PA14_25420 PilZ domain-containing protein, Pseudomonas aeruginosa [A0A0H2ZBV1]

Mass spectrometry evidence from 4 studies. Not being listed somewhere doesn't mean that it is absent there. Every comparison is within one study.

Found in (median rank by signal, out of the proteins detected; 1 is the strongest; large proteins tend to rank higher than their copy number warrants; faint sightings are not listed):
* pellicle biofilm; #940 of 1800 (1 study)
* cultured cells; #1600 of 3600 (2 studies, 1400 to 1800)

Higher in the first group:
* 10 µM calprotectin vs untreated — Pseudomonas aeruginosa PA14 cells grown in metal-replete chemically defined medium — 1.5× (n=5)

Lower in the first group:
* nutrient-replete growth vs 48 h nitrogen starvation — Pseudomonas aeruginosa UCBPP-PA14 cells in MOPS minimal medium — 5.2× (n=4)